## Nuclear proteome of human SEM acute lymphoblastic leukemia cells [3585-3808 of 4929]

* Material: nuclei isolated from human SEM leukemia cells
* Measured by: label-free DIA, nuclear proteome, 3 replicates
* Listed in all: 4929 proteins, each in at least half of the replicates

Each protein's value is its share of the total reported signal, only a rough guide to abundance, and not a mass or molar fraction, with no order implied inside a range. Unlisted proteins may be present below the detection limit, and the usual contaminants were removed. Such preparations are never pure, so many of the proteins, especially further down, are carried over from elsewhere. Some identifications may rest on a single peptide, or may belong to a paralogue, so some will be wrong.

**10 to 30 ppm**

| gene | description | annotated in |
| --- | --- | --- |
| AARS1 | Alanine--tRNA ligase, cytoplasmic | cytoplasm and nucleus |
| ABCC4 | ATP-binding cassette sub-family C member 4 | basolateral cell membrane and apical cell membrane |
| ACTR1B | Beta-centractin | cytoplasm and cytoskeleton |
| AGO1 | Protein argonaute-1 | cytoplasm and p-body |
| AHCTF1 | Protein ELYS | cytoplasm and nucleus |
| AIMP2 | Aminoacyl tRNA synthase complex-interacting multifunctional protein 2 | cytoplasm and cytosol |
| AKAP13 | A-kinase anchor protein 13 | cytoplasm and cytosol |
| ALG9 | Alpha-1,2-mannosyltransferase ALG9 | endoplasmic reticulum |
| ALKBH3 | Alpha-ketoglutarate-dependent dioxygenase alkB homolog 3 | nucleus and cytoplasm |
| AMOT | Angiomotin | cell junction and tight junction |
| ANKHD1 | Ankyrin repeat and KH domain-containing protein 1 | cytoplasm |
| ANXA5 | Annexin A5 |  |
| ARAP1 | Arf-GAP with Rho-GAP domain, ANK repeat and PH domain-containing protein 1 | cytoplasm and Golgi |
| ARNT | Aryl hydrocarbon receptor nuclear translocator | nucleus |
| ARRDC1 | Arrestin domain-containing protein 1 | cell membrane |
| B3GNT2 | N-acetyllactosaminide beta-1,3-N-acetylglucosaminyltransferase 2 | Golgi |
| BACH1 | Transcription regulator protein BACH1 | nucleus |
| BARD1 | BRCA1-associated RING domain protein 1 | nucleus |
| BCAT1 | Branched-chain-amino-acid aminotransferase, cytosolic | cytoplasm |
| BCL9L | B-cell CLL/lymphoma 9-like protein | nucleus |
| BLOC1S3 | Biogenesis of lysosome-related organelles complex 1 subunit 3 | cytoplasm |
| BNC2 | Zinc finger protein basonuclin-2 | nucleus |
| CABIN1 | Calcineurin-binding protein cabin-1 | nucleus |
| CAMSAP1 | Calmodulin-regulated spectrin-associated protein 1 | cytoplasm and cytoskeleton |
| CCDC82 | Coiled-coil domain-containing protein 82 |  |
| CCM2 | Cerebral cavernous malformations 2 protein | cytoplasm |
| CD9 | CD9 antigen | cell membrane and membrane |
| CDC7 | Cell division cycle 7-related protein kinase | nucleus |
| CDIPT | CDP-diacylglycerol--inositol 3-phosphatidyltransferase | endoplasmic reticulum and cell membrane |
| CDK4 | Cyclin-dependent kinase 4 | cytoplasm and nucleus |
| CDS2 | Phosphatidate cytidylyltransferase 2 | endoplasmic reticulum |
| CDT1 | DNA replication factor Cdt1 | nucleus and chromosome |
| CEP76 | Centrosomal protein of 76 kDa | cytoplasm and cytoskeleton |
| CERS2 | Ceramide synthase 2 | endoplasmic reticulum |
| CLCN7 | H(+)/Cl(-) exchange transporter 7 | lysosome |
| CNOT4 | CCR4-NOT transcription complex subunit 4 | cytoplasm and nucleus |
| COQ2 | 4-hydroxybenzoate polyprenyltransferase, mitochondrial | mitochondrion |
| CPNE7 | Copine-7 | cytoplasm and nucleus |
| CPT2 | Carnitine O-palmitoyltransferase 2, mitochondrial | mitochondrion |
| CRIP2 | Cysteine-rich protein 2 |  |
| CRYZL1 | Quinone oxidoreductase-like protein 1 | early endosome |
| CTDP1 | RNA polymerase II subunit A C-terminal domain phosphatase | nucleus and cytoplasm |
| CXCR4 | C-X-C chemokine receptor type 4 | cell membrane and cell junction |
| CYB5A | Cytochrome b5 | endoplasmic reticulum and microsome membrane |
| DAXX | Death domain-associated protein 6 | cytoplasm and nucleus |
| DBI | Acyl-CoA-binding protein | endoplasmic reticulum and Golgi |
| DCAF5 | DDB1- and CUL4-associated factor 5 |  |
| DDX59 | Probable ATP-dependent RNA helicase DDX59 | cytoplasm and nucleus |
| DIAPH3 | Protein diaphanous homolog 3 | cytoplasm and nucleus |
| DIPK2A | Divergent protein kinase domain 2A | cytoplasmic vesicle and copi-coated vesicle |
| DNAJB14 | DnaJ homolog subfamily B member 14 | endoplasmic reticulum and nucleus |
| DNTTIP2 | Deoxynucleotidyltransferase terminal-interacting protein 2 | nucleus and nucleolus |
| E2F3 | Transcription factor E2F3 | nucleus |
| E2F7 | Transcription factor E2F7 | nucleus |
| EI24 | Etoposide-induced protein 2.4 homolog | nucleus and cytoplasm |
| EP400P1 | Putative EP400-like protein |  |
| ERBIN | Erbin | cell junction and hemidesmosome |
| ERCC4 | DNA repair endonuclease XPF | nucleus and chromosome |
| ERI3 | ERI1 exoribonuclease 3 |  |
| FAM107B | Protein FAM107B |  |
| FAM120B | Constitutive coactivator of peroxisome proliferator-activated receptor gamma | nucleus |
| FAM133B | Protein FAM133B |  |
| FBXO11 | F-box only protein 11 | nucleus and chromosome |
| FIS1 | Mitochondrial fission 1 protein | mitochondrion and peroxisome |
| FKBP2 | Peptidyl-prolyl cis-trans isomerase FKBP2 | endoplasmic reticulum |
| FNDC3B | Fibronectin type III domain-containing protein 3B | membrane |
| FOXA1 | Hepatocyte nuclear factor 3-alpha | nucleus |
| FXR2 | RNA-binding protein FXR2 | cytoplasm and cytoplasmic ribonucleoprotein granule |
| GCFC2 | Intron Large complex component GCFC2 | nucleus and nucleoplasm |
| GLCE | D-glucuronyl C5-epimerase | Golgi |
| GMFB | Glia maturation factor beta |  |
| GNA15 | Guanine nucleotide-binding protein subunit alpha-15 |  |
| GPR180 | Integral membrane protein GPR180 | membrane |
| GRAMD4 | GRAM domain-containing protein 4 | mitochondrion and endoplasmic reticulum |
| GTF2A1 | Transcription initiation factor IIA subunit 1 | nucleus |
| GTPBP2 | GTP-binding protein 2 |  |
| GTPBP4 | GTP-binding protein 4 | nucleus and nucleolus |
| GZF1 | GDNF-inducible zinc finger protein 1 | cytoplasm and nucleus |
| HECTD3 | E3 ubiquitin-protein ligase HECTD3 | cytoplasm and perinuclear region |
| HLA-A | HLA class I histocompatibility antigen, A alpha chain | cell membrane and endoplasmic reticulum |
| HMGN4 | High mobility group nucleosome-binding domain-containing protein 4 | nucleus |
| IVD | Isovaleryl-CoA dehydrogenase, mitochondrial | mitochondrion |
| KCTD12 | BTB/POZ domain-containing protein KCTD12 | presynaptic cell membrane and postsynaptic cell membrane |
| KCTD18 | BTB/POZ domain-containing protein KCTD18 |  |
| KIF16B | Kinesin-like protein KIF16B | cytoplasm and cytoskeleton |
| KIF23 | Kinesin-like protein KIF23 | nucleus and cytoplasm |
| KLF16 | Krueppel-like factor 16 | nucleus |
| KNSTRN | Small kinetochore-associated protein | nucleus and chromosome |
| KTI12 | Protein KTI12 homolog |  |
| LAMP2 | Lysosome-associated membrane glycoprotein 2 | lysosome and endosome membrane |
| LCLAT1 | Lysocardiolipin acyltransferase 1 | endoplasmic reticulum |
| LCP2 | Lymphocyte cytosolic protein 2 | cytoplasm |
| MAPK3 | Mitogen-activated protein kinase 3 | cytoplasm and nucleus |
| MARS2 | Methionine--tRNA ligase, mitochondrial | mitochondrion |
| MAT2B | Methionine adenosyltransferase 2 subunit beta |  |
| MED31 | Mediator of RNA polymerase II transcription subunit 31 | nucleus |
| MEST | Mesoderm-specific transcript homolog protein | endoplasmic reticulum |
| MMAB | Corrinoid adenosyltransferase MMAB | mitochondrion |
| MPV17L2 | Mpv17-like protein 2 | membrane and mitochondrion |
| MRPL27 | Large ribosomal subunit protein bL27m | mitochondrion |
| MTMR2 | Phosphatidylinositol-3,5-bisphosphate 3-phosphatase MTMR2 | cytoplasm and early endosome membrane |
| MTRES1 | Mitochondrial transcription rescue factor 1 | mitochondrion |
| MYCBP2 | E3 ubiquitin-protein ligase MYCBP2 | nucleus and cell projection |
| NARS2 | Asparaginyl-tRNA synthetase | mitochondrion |
| NASP | Nuclear autoantigenic sperm protein | cytoplasm and nucleus |
| NDUFAF7 | Protein arginine methyltransferase NDUFAF7, mitochondrial | mitochondrion |
| NEO1 | Neogenin | cell membrane |
| NFATC3 | Nuclear factor of activated T-cells, cytoplasmic 3 | cytoplasm and nucleus |
| NFKB1 | Nuclear factor NF-kappa-B p105 subunit | cytoplasm and nucleus |
| NME3 | Nucleoside diphosphate kinase 3 | mitochondrion and cytoplasm |
| NR1H2 | Oxysterols receptor LXR-beta | nucleus |
| OSGEPL1 | tRNA N6-adenosine threonylcarbamoyltransferase, mitochondrial | mitochondrion |
| PAPOLA | Poly(A) polymerase alpha | cytoplasm and nucleus |
| PDLIM2 | PDZ and LIM domain protein 2 | cytoplasm and nucleus |
| PDLIM5 | PDZ and LIM domain protein 5 | postsynaptic density and presynapse |
| PFKM | ATP-dependent 6-phosphofructokinase, muscle type | cytoplasm |
| PGAM1 | Phosphoglycerate mutase 1 |  |
| PHLDB1 | Pleckstrin homology-like domain family B member 1 |  |
| PIK3C2A | Phosphatidylinositol 4-phosphate 3-kinase C2 domain-containing subunit alpha | cell membrane and cytoplasmic vesicle |
| PKN3 | Serine/threonine-protein kinase N3 | nucleus and cytoplasm |
| PLCL2 | Inactive phospholipase C-like protein 2 | cytoplasm |
| PLEKHA5 | Pleckstrin homology domain-containing family A member 5 | cytoplasm |
| PLIN3 | Perilipin-3 | lipid droplet and endosome membrane |
| PM20D2 | Xaa-Arg dipeptidase |  |
| PMPCB | Mitochondrial-processing peptidase subunit beta | mitochondrion |
| POLR3A | DNA-directed RNA polymerase III subunit RPC1 | nucleus and cytoplasm |
| PPFIBP1 | Liprin-beta-1 | cytoplasm and cell cortex |
| PPP3R1 | Calcineurin subunit B type 1 | cytoplasm and cytosol |
| PPP6R3 | Serine/threonine-protein phosphatase 6 regulatory subunit 3 | cytoplasm and nucleus |
| PRKAR1A | cAMP-dependent protein kinase type I-alpha regulatory subunit | cell membrane |
| PRKCSH | Glucosidase 2 subunit beta | endoplasmic reticulum |
| PSD4 | PH and SEC7 domain-containing protein 4 | cell membrane and cell projection |
| PSMB4 | Proteasome subunit beta type-4 | cytoplasm and nucleus |
| PSME2 | Proteasome activator complex subunit 2 |  |
| PWWP2B | PWWP domain-containing protein 2B |  |
| PYCARD | Apoptosis-associated speck-like protein containing a CARD | cytoplasm and inflammasome |
| RAC2 | Ras-related C3 botulinum toxin substrate 2 | cytoplasm |
| RAD54L | DNA repair and recombination protein RAD54-like | nucleus |
| RBM34 | RNA-binding protein 34 | nucleus and nucleolus |
| RELA | Transcription factor p65 | nucleus and cytoplasm |
| RHBDD2 | Rhomboid domain-containing protein 2 | Golgi |
| RHOF | Rho-related GTP-binding protein RhoF | cell membrane and cytoplasm |
| RIMBP2 | RIMS-binding protein 2 | cell membrane and synapse |
| RMI2 | RecQ-mediated genome instability protein 2 | nucleus |
| RMND5A | E3 ubiquitin-protein transferase RMND5A | nucleus and nucleoplasm |
| RPIA | Ribose-5-phosphate isomerase |  |
| RPL35A | Large ribosomal subunit protein eL33 | cytoplasm |
| RPP38 | Ribonuclease P protein subunit p38 | nucleus and nucleolus |
| RPS17 | Small ribosomal subunit protein eS17 | cytoplasm and nucleus |
| RRP8 | Ribosomal RNA-processing protein 8 | nucleus and nucleolus |
| SASS6 | Spindle assembly abnormal protein 6 homolog | cytoplasm and cytoskeleton |
| SBF1 | Myotubularin-related protein 5 | cytoplasm and perinuclear region |
| SCYL1 | N-terminal kinase-like protein | cytoplasm and cytoskeleton |
| SEC23IP | SEC23-interacting protein | cytoplasmic vesicle and copii-coated vesicle membrane |
| SIRT7 | NAD-dependent protein deacetylase sirtuin-7 | nucleus and nucleolus |
| SLC12A2 | Solute carrier family 12 member 2 | basolateral cell membrane |
| SLC22A18 |  |  |
| SLC27A1 | Long-chain fatty acid transport protein 1 | cell membrane and endomembrane system |
| SLC38A10 | Solute carrier family 38 member 10 | membrane |
| SMAD3 | Mothers against decapentaplegic homolog 3 | cytoplasm and nucleus |
| SMAP2 | Stromal membrane-associated protein 2 | cytoplasm |
| SNTB1 | Beta-1-syntrophin | cell membrane and sarcolemma |
| SNX18 | Sorting nexin-18 | endomembrane system and endosome membrane |
| SOX11 | Transcription factor SOX-11 | nucleus |
| SPAG7 | Sperm-associated antigen 7 | nucleus |
| SPATA5L1 |  |  |
| SPIN4 | Spindlin-4 | cytoplasm and nucleus |
| SQOR | Sulfide:quinone oxidoreductase, mitochondrial | mitochondrion |
| SSBP4 | Single-stranded DNA-binding protein 4 | nucleus |
| STAT2 | Signal transducer and activator of transcription 2 | cytoplasm and nucleus |
| STK38 | Serine/threonine-protein kinase 38 | nucleus and cytoplasm |
| STRIP1 | Striatin-interacting protein 1 | cytoplasm |
| STXBP2 | Syntaxin-binding protein 2 |  |
| SUCLG1 | Succinate--CoA ligase [ADP/GDP-forming] subunit alpha, mitochondrial | mitochondrion |
| TADA2A | Transcriptional adapter 2-alpha | nucleus and chromosome |
| TAF5L | TAF5-like RNA polymerase II p300/CBP-associated factor-associated factor 65 kDa subunit 5L | nucleus |
| TAPT1 | Transmembrane anterior posterior transformation protein 1 homolog | cytoplasm and cytoskeleton |
| TARBP1 | tRNA (guanosine(18)-2'-O)-methyltransferase TARBP1 |  |
| TASOR2 | Protein TASOR 2 |  |
| TAX1BP3 | Tax1-binding protein 3 | cytoplasm and nucleus |
| TBC1D23 | TBC1 domain family member 23 | Golgi and cytoplasmic vesicle |
| TBCK | TBC domain-containing protein kinase-like protein | cytoplasm and cytoskeleton |
| TCL1A | T-cell leukemia/lymphoma protein 1A | cytoplasm and nucleus |
| TFB1M | Dimethyladenosine transferase 1, mitochondrial | mitochondrion |
| THAP12 | 52 kDa repressor of the inhibitor of the protein kinase |  |
| TIGD2 | Tigger transposable element-derived protein 2 | nucleus |
| TIMELESS | Protein timeless homolog | nucleus and chromosome |
| TMEM147 | BOS complex subunit TMEM147 | endoplasmic reticulum and nucleus |
| TMEM69 | Transmembrane protein 69 | membrane |
| TNFAIP8L2 | Tumor necrosis factor alpha-induced protein 8-like protein 2 | cytoplasm and nucleus |
| TOGARAM1 | TOG array regulator of axonemal microtubules protein 1 | cell projection and cilium |
| TOP3B | DNA topoisomerase 3-beta-1 |  |
| TOR4A | Torsin-4A | membrane |
| TRAPPC5 | Trafficking protein particle complex subunit 5 | Golgi and endoplasmic reticulum |
| TRIM56 | E3 ubiquitin-protein ligase TRIM56 | cytoplasm |
| TRPM7 | Transient receptor potential cation channel subfamily M member 7 | cell membrane and cytoplasmic vesicle membrane |
| TRUB2 | Pseudouridylate synthase TRUB2, mitochondrial | mitochondrion |
| TTLL12 | Tubulin--tyrosine ligase-like protein 12 | cytoplasm and midbody |
| UBE2D2 | Ubiquitin-conjugating enzyme E2 D2 |  |
| UBE2K | Ubiquitin-conjugating enzyme E2 K | cytoplasm |
| UBFD1 | Ubiquitin domain-containing protein UBFD1 |  |
| UGGT1 | UDP-glucose:glycoprotein glucosyltransferase 1 | endoplasmic reticulum |
| USP14 | Ubiquitin carboxyl-terminal hydrolase 14 | cytoplasm and cell membrane |
| USP16 | Ubiquitin carboxyl-terminal hydrolase 16 | nucleus and cytoplasm |
| UTP14A | U3 small nucleolar RNA-associated protein 14 homolog A | nucleus and nucleolus |
| VBP1 | Prefoldin subunit 3 | cytoplasm and nucleus |
| VPS33B | Vacuolar protein sorting-associated protein 33B | late endosome membrane and lysosome |
| VPS41 | Vacuolar protein sorting-associated protein 41 homolog | endosome membrane and late endosome membrane |
| WASH6P | WAS protein family homolog 6 | early endosome membrane and recycling endosome membrane |
| WDR59 | GATOR2 complex protein WDR59 | lysosome |
| WEE1 | Wee1-like protein kinase | nucleus |
| WIPF2 | WAS/WASL-interacting protein family member 2 | cytoplasm and cytoskeleton |
| ZBED5 | Zinc finger BED domain-containing protein 5 |  |
| ZBTB24 | Zinc finger and BTB domain-containing protein 24 | nucleus |
| ZBTB39 | Zinc finger and BTB domain-containing protein 39 | nucleus |
| ZDHHC3 | Palmitoyltransferase ZDHHC3 | Golgi |
| ZMYND11 | Zinc finger MYND domain-containing protein 11 | nucleus and chromosome |
| ZNF277 | Zinc finger protein 277 | nucleus |
| ZNF507 | Zinc finger protein 507 | nucleus |
| ZNF622 | Cytoplasmic 60S subunit biogenesis factor ZNF622 | cytoplasm and nucleus |
| ZNF629 | Zinc finger protein 629 | nucleus |
| ZNF768 | Zinc finger protein 768 | nucleus and chromosome |
| ZNF8 | Zinc finger protein 8 | nucleus |
| ZSCAN25 | Zinc finger and SCAN domain-containing protein 25 | nucleus |